## Arabidopsis thaliana AT3g17930/MEB5_15 (DAC) [Q94BY7]

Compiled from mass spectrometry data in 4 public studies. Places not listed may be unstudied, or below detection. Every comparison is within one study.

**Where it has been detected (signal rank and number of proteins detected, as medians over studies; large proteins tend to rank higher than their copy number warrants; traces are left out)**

- whole plant | rank 2500 of 10000 (1 study)
- seedling | rank 3200 of 6800 (1 study)
- leaf | rank 2500 of 3700 (1 study)

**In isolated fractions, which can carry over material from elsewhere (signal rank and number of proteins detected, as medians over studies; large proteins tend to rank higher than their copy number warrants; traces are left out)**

- leaf, thylakoid membranes | rank 240 of 2000 (1 study)